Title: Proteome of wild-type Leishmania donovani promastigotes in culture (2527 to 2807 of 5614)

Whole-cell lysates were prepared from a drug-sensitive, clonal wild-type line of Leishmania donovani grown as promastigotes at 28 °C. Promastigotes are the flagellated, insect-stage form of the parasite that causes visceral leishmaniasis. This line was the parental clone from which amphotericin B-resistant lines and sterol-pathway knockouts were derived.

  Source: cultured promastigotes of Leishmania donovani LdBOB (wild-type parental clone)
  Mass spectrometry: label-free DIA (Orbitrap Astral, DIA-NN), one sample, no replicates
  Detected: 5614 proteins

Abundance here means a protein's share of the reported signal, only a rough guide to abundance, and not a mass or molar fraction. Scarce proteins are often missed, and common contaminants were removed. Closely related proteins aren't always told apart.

Symbol	Name	Abundance (ppm)
CGC20_37550	Alpha/beta hydrolase family protein	53
Rab5b	Rab5b	53
CGC20_9530	rRNA biogenesis protein RRP36	53
CGC21_12045	DnaJ domain family protein	52
CGC20_21380	Centrin, putative	52
CGC21_8445	Uncharacterized protein	52
LDBPK_160180	Bridge-like lipid transfer protein family member 1 N-terminal domain-containing protein	52
LDBPK_261330	DNA ligase, putative	52
CGC21_37895	Hypothetical_protein_conserved	52
LDBPK_303210	Meiosis-specific nuclear structural protein 1	52
LDBPK_272450	Hypothetical_protein_conserved	52
LDBPK_332930	GTP-binding elongation factor tu family protein, putative	52
CGC21_26675	EF-hand domain family protein	52
CGC21_31415	Queuine tRNA-ribosyltransferase accessory subunit 2	52
CGC20_39265	Dynein light chain roadblock	52
LDBPK_220740	Pre-mRNA-splicing factor 18	52
LDBPK_241170	EF-hand domain-containing protein	52
CGC21_0755	Endonuclease/Exonuclease/phosphatase family protein	52
CGC20_35305	Endoplasmic reticulum vesicle transporter family protein	52
LDBPK_364320	Hypothetical_protein_conserved	52
LDBPK_351600	Nuclear pore complex protein Nup85	52
LDBPK_350320	serine C-palmitoyltransferase	52
LDBPK_221090	MORN repeat-containing protein 5	52
CGC20_8770	Mitochondrial carrier family protein	52
LDBPK_281680	Integral membrane protein	52
CGC21_2525	Uncharacterized protein	52
CGC21_15275	tRNA (adenine(58)-N(1))-methyltransferase non-catalytic subunit TRM6	52
CGC21_2030	Calcineurin-like phosphoesterase family protein	52
LDBPK_160780	N-terminal region of Chorein, a TM vesicle-mediated sorter family protein	52
LDBPK_281560	Hypothetical_protein_conserved	52
LDBPK_282980	Spindle pole body component	52
LDBPK_313160	Hypothetical_protein_conserved	52
LDBPK_364610	Spindle pole body component	52
LDBPK_360780	Mitogen-activated protein kinase	52
LDBPK_090790	E3 ubiquitin-protein ligase	52
CGC20_32555	WD domain, G-beta repeat family protein	52
CGC20_11555	Phosducin family protein	52
LDBPK_231800	Vesicle transport v-SNARE N-terminal domain-containing protein	52
CGC21_23560	Zinc-binding dehydrogenase family protein	52
LDBPK_331290	WD domain, G-beta repeat, putative	52
LDBPK_331250	Uncharacterized protein	51
LDBPK_343750	non-specific serine/threonine protein kinase	51
CGC21_26750	Uncharacterized protein	51
LDBPK_191570	Choline/Carnitine o-acyltransferase-like protein	51
LDBPK_301920	Succinyl-coa:3-ketoacid-coenzyme a transferase-like protein	51
CGC20_38380	Ubiquinone biosynthesis protein	51
LDBPK_311970	tRNA-dihydrouridine(16/17) synthase	51
CGC20_35330	Hypothetical_protein_conserved	51
LDBPK_321840	Uncharacterized protein	51
LDBPK_241420	Uncharacterized protein	51
LDBPK_341170	Dihydroxyacetonephosphate acyltransferase	51
CGC21_22095	Amastin surface glycofamily protein	51
LDBPK_365470	Glycosyl hydrolase, putative	51
CGC21_28545	Protein farnesyltransferase/geranylgeranyltransferase type-1 subunit alpha	51
CGC21_1345	DNA topoisomerase 2	51
CGC21_6930	Aminotransferase class-V family protein	51
CGC20_15785	Enoyl-[acyl-carrier-protein] reductase, mitochondrial	51
CGC20_19210	CDP-alcohol phosphatidyltransferase family protein	51
CGC21_8760	GPN-loop GTPase 3	51
CGC21_4180	Alpha/beta hydrolase family protein	51
CGC20_7505	Mitogen-activated protein kinase	51
CGC21_9105	Ubiquitin-2 like Rad60 SUMO-like family protein	51
CGC21_25510	Deoxyhypusine synthase family protein	51
CGC21_7640	PIH1 domain-containing protein 1	51
LDBPK_342480	CNNM transmembrane domain-containing protein	51
CGC21_13510	Mitochondrial RNA binding complex 1 subunit	51
LDBPK_362200	Streptococcal hemagglutinin-like protein	51
LDBPK_300730	Fumarylacetoacetate (FAA) hydrolase family protein	51
CGC20_33385	NLI interacting factor-like phosphatase family protein	51
CGC21_32290	Flagellar attachment zone protein 1 conserved domain-containing protein	51
LDBPK_252060	Uncharacterized protein	51
LDBPK_280350	C2H2-type domain-containing protein	51
CGC21_4340	Protein SDA1	51
LDBPK_191240	Peroxin-12	51
CGC21_25525	DNA-directed RNA polymerase subunit	51
LDBPK_361480	RanBP2-type domain-containing protein	51
LDBPK_361400	Poly(ADP-ribose) polymerase and DNA-Ligase Zn-finger region/Zinc-finger (CX5CX6HX5H) motif containing protein, putative	51
CGC20_26360	Cytochrome_c_oxidase_assembly_protein_putative/Ge neDB:LmjF.25.1810	51
LDBPK_261010	Uncharacterized protein	51
LDBPK_250020	N-inal_acetyltransferase_complex_ard1_subunit_hom olog_putative/GeneDB:LmjF.25.0020	51
CGC21_23220	Uncharacterized protein	51
LDBPK_080930	DnaJ domain containing protein, putative	51
CGC20_0150	tRNA-uridine aminocarboxypropyltransferase 1	50
CGC21_34390	Uncharacterized protein	50
LDBPK_330010	LysM domain containing protein, putative	50
CGC21_13250	MORN repeat family protein	50
LDBPK_302780	Superoxide dismutase, putative	50
CGC21_13060	EF-hand domain-containing protein	50
CGC21_25970	RanBP2-type domain-containing protein	50
CGC20_6435	Hypothetical_protein_conserved	50
CGC21_38355	HIG1 domain-containing protein	50
LDBPK_361290	PPM-type phosphatase domain-containing protein	50
CGC20_14350	Histidine phosphatase (Branch 1) family protein	50
CGC21_23700	Dak1 domain family protein	50
CGC21_30880	Uncharacterized protein	50
LDBPK_355230	Homeobox associated leucine zipper, putative	50
LDBPK_010610	RNA ligase (ATP)	50
LDBPK_252500	Glutathionylspermidine synthase, putative	50
LDBPK_010740	Sister chromatid cohesion protein	50
LDBPK_261250	J domain-containing protein	50
CGC21_10385	Uncharacterized protein	50
CGC21_17080	Swiss Army Knife RNA repair protein HAD domain-containing protein	50
CGC21_14555	Uncharacterized protein	50
CGC21_22995	U5_snRNP-specific_40_kDa_protein_putative/GeneDB: LmjF.28.2960	50
LDBPK_365810	Emp24/gp25L/p24 family/GOLD, putative	50
CGC21_13070	Kelch motif family protein	50
CGC21_7665	TAX-1	50
CGC21_25255	Las1-like family protein	50
CGC21_5205	Synaptojanin (N-terminal domain), putative	50
LDBPK_360930	RNA helicase	50
LDBPK_131330	Centromere protein J C-terminal domain-containing protein	50
CGC21_14665	Alpha-kinase family protein	50
CGC20_38310	Phosphatidyl serine synthase family protein	50
LDBPK_262090	Hypothetical_protein_conserved	50
LDBPK_230230	ATP-binding cassette protein subfamily C, member 1, putative	50
CGC21_7410	DDB1- and CUL4-associated factor 13	50
CGC21_13935	Tubulin binding cofactor C family protein	50
CGC21_6985	Uncharacterized protein	50
LDBPK_342000	Glycosyl hydrolase family 65 central catalytic domain/Glycosyl hydrolase family 65, C-terminal domain containing protein, putative	50
LDBPK_231010	Uncharacterized protein	50
LDBPK_221470	Abnormal spindle-like microcephaly-associated protein ASH domain-containing protein	50
CGC20_14240	Hypothetical_protein_conserved	50
CGC21_25630	Gamma-soluble NSF attachment protein	50
CGC21_28360	Acetylornithine deacetylase (ArgE)	50
CGC20_14560	Hypothetical_protein_conserved	49
CGC21_5760	Ankyrin repeats (3 copies) family protein	49
LDBPK_282710	R3H domain-containing protein	49
CGC20_11055	Hypothetical_protein_conserved	49
LDBPK_311420	LSD1 zinc finger containing protein, putative	49
LDBPK_272440	Tubulin--tyrosine ligase	49
LDBPK_312820	Emp24/gp25L/p24 family/GOLD, putative	49
CGC21_38595	RNase III domain-containing protein	49
CGC21_17855	AMP-binding enzyme family protein	49
CGC21_21530	Suppressor of forked domain-containing protein	49
CGC21_12550	Uncharacterized protein	49
LDBPK_240930	DNA replication licensing factor MCM5	49
LDBPK_210620	Qc-SNARE protein, putative	49
CGC20_0065	UBX domain containing protein, putative	49
CGC21_35330	Uncharacterized protein	49
CGC21_34500	Uncharacterized protein	49
CGC21_15735	Calmodulin-binding family protein	49
CGC21_0765	Adaptin N terminal region family protein	49
LDBPK_340770	Protein phosphatase	49
CGC20_6595	Pre-mRNA cleavage complex II Clp1 protein, putative	49
CGC21_16215	Surfeit locus protein 6 family protein	49
LDBPK_090160	E3 ubiquitin-protein ligase CHFR	49
CGC20_30675	DEAD-boc ATP-dependent (RNA) helicase, putative	49
CGC21_8060	WD domain, G-beta repeat family protein	49
CGC21_14925	Nin one binding (NOB1) Zn-ribbon like family protein	49
CGC21_13240	5'-3' exoribonuclease D, putative	49
CGC20_20985	Protein Abitram	49
LDBPK_260810	Hypothetical_protein_conserved	49
LDBPK_342920	CCHC-type domain-containing protein	49
LDBPK_320260	Protein kinase domain-containing protein	49
CGC20_38915	Hypothetical_protein_conserved	49
LDBPK_365950	CUE domain-containing protein	49
LDBPK_190570	Amastin surface glycofamily protein	49
LDBPK_180610	Zn-finger in Ran binding protein and others family protein	49
CGC20_14430	Coiled-coil domain-containing protein 86	49
CGC21_25815	E2 ubiquitin-conjugating enzyme	49
CGC20_1525	Hypothetical_protein_conserved	49
LDBPK_080440	Uncharacterized protein	49
CGC21_0645	TatD related DNase family protein	49
LDBPK_050610	SURP motif domain-containing protein	49
CGC21_23045	RecQ mediated genome instability protein 1 N-terminal domain-containing protein	48
CGC20_9125	Synaptobrevin family protein	48
LDBPK_241080	A-kinase anchor protein 7-like phosphoesterase domain-containing protein	48
CGC21_9715	Coiled-coil domain-containing protein 135	48
CGC20_29375	Flagellar C1a complex subunit C1a-32 family protein	48
LDBPK_130670	Protein kinase, putative	48
LDBPK_363600	Class-E vacuolar protein-sorting protein 24 (Vps24p), putative	48
CGC21_20880	HD domain family protein	48
LDBPK_301530	RNA pseudouridylate synthase, putative	48
CGC20_23235	Signal peptidase complex catalytic subunit SEC11	48
CGC21_10830	Smr domain-containing protein	48
CGC21_11615	Uncharacterized protein	48
LDBPK_260970	MRH domain-containing protein	48
LDBPK_330210	Metallo-peptidase, Clan MC, Family M14, putative	48
CGC21_3885	Putative N6-adenine methyltransferase family protein	48
CGC21_36590	EF-hand domain-containing protein	48
CGC20_30020	Hypothetical_protein_conserved	48
CGC21_8230	Uncharacterized protein	48
LDBPK_261100	Axonemal dynein light chain, putative	48
CGC21_10665	Dynein-associated protein, putative	48
CGC21_9520	Uncharacterized protein	48
LDBPK_141180	Kinesin K39, putative	48
CGC20_7335	Hypothetical_protein_conserved	48
LDBPK_010330	Poly(A) export protein, putative	48
LDBPK_150580	Uncharacterized protein	48
LDBPK_201480	SET domain-containing protein	48
CGC20_4965	Hypothetical_protein_conserved	47
LDBPK_251520	EF-hand domain-containing family member C2	47
LDBPK_364750	ABC1 protein, putative	47
LDBPK_090410	G10 protein	47
LDBPK_342900	Integral membrane protein	47
CGC21_38585	WD domain, G-beta repeat family protein	47
CGC21_32185	Uncharacterized protein	47
LDBPK_211280	Kinesin, putative	47
CGC21_24030	Hypothetical_protein_conserved	47
LDBPK_320960	Protein phosphatase methylesterase 1	47
LDBPK_010620	Rab-GTPase-TBC domain family protein	47
CGC21_7275	Cyclophilin type peptidyl-prolyl cis-trans isomerase/CLD family protein	47
LDBPK_282230	CEP76 C2 domain containing protein, putative	47
LDBPK_301340	Uncharacterized protein	47
LDBPK_170060	Uncharacterized protein	47
CGC20_34350	Hypothetical_protein_conserved	47
LDBPK_311430	Uncharacterized protein	47
CGC21_35025	WD domain, G-beta repeat family protein	47
LDBPK_310220	Uncharacterized protein	47
CGC20_21360	DNAj-like protein	47
CGC21_27385	WD domain, G-beta repeat family protein	47
CGC20_16565	E2 ubiquitin-conjugating enzyme	47
CGC20_6770	GPI mannosyltransferase 1	47
CGC21_6865	SET domain-containing protein	47
LDBPK_050490	Uncharacterized protein	47
CGC21_4510	DUF4201 domain-containing protein	47
LDBPK_310120	FG-GAP repeat protein, putative	47
CGC21_25335	Arginine N-methyltransferase, type I	47
LDBPK_261340	Uncharacterized protein	47
CGC21_14155	Non-canonical E2 ubiquitin-conjugating enzyme C-terminal domain-containing protein	47
CGC21_33470	Uncharacterized protein	47
LDBPK_211370	Hypothetical_protein_conserved	47
LDBPK_354370	Hypothetical_protein_conserved	47
CGC21_9280	adenylate cyclase	47
CGC21_23535	Uncharacterized protein	47
CGC21_32890	Zinc finger C-x8-C-x5-C-x3-H type (And similar) family protein	47
LDBPK_020360	Ubiquitin-conjugating enzyme E2, Putative	47
CGC21_33635	ATPase associated with various cellular activities (AAA) family protein	46
CGC21_27950	Hypothetical_protein_conserved	46
LDBPK_210810	MICOS complex subunit MIC10	46
CGC21_28830	Doublecortin domain-containing protein	46
LDBPK_322910	Uncharacterized protein	46
LDBPK_070480	Leucine Rich repeat family protein	46
CGC20_21630	Hypothetical_protein_conserved	46
LDBPK_290620	NF-X1 type zinc finger containing protein, putative	46
CGC20_13760	ER lumen protein-retaining receptor	46
CGC21_32485	Peroxisomal membrane protein 4, putative	46
CGC21_8275	Fcf2 pre-rRNA processing family protein	46
LDBPK_221440	Uncharacterized protein	46
CGC20_18480	Hypothetical_protein_conserved	46
LDBPK_241920	Hypothetical predicted multi-pass transmembrane protein	46
CGC20_15055	Hypothetical_protein_conserved	46
LDBPK_181300	PNPLA domain-containing protein	46
CGC21_11900	C2 domain family protein	46
LDBPK_331230	Uncharacterized protein	46
CGC21_34930	RanBP2-type domain-containing protein	46
LDBPK_040690	Axonemal dynein light chain, putative	46
CGC21_22105	AMP-binding enzyme family protein	46
LDBPK_282280	Dynein light chain	46
LDBPK_280160	RNA binding protein, putative	46
LDBPK_292320	Leucine-rich repeat-containing protein	46
LDBPK_351460	Uncharacterized protein	46
CGC21_32030	DnaJ domain family protein	46
CGC20_4900	RNA binding protein, putative	46
LDBPK_281450	Haloacid dehalogenase-like hydrolase family protein	46
CGC21_33880	Leucine Rich repeat family protein	46
CGC21_14800	PPR repeat family protein	46
LDBPK_367260	RNA editing comple protein MP63	46
LDBPK_100750	RNA binding protein, putative	46
CGC20_28315	CobW/HypB/UreG, nucleotide-binding domain family protein	46
LDBPK_363510	Uncharacterized protein	46
LDBPK_180960	GPI mannosyltransferase 2	46
CGC21_33025	Uncharacterized protein	46
LDBPK_353230	Uncharacterized protein	46
LDBPK_320450	WW domain-containing protein	46
LDBPK_343570	Hypothetical_protein_conserved	46
CGC21_9070	mRNA 5'-phosphatase	46
LDBPK_070460	Leucine-rich repeat-containing protein 51	46
CGC21_36930	Integral membrane protein	46
LDBPK_171210	Kinesin, putative	46
CGC21_1625	DRBM domain-containing protein	46
LDBPK_262400	Fibronectin type-III domain-containing protein	45
LDBPK_181050	5-oxoprolinase, putative	45
LDBPK_161000	Protein kinase, putative	45
CGC21_30660	Uncharacterized protein	45
CGC21_16935	YceI-like domain containing protein, putative	45
CGC20_18000	Hypothetical_protein_conserved	45
LDBPK_272250	Protein phosphatase-like protein	45
CGC21_31600	RNA uridylyltransferase	45
CGC20_30570	Radical SAM superfamily/Wyosine base formation, putative	45
CGC21_15440	ABC1 family protein	45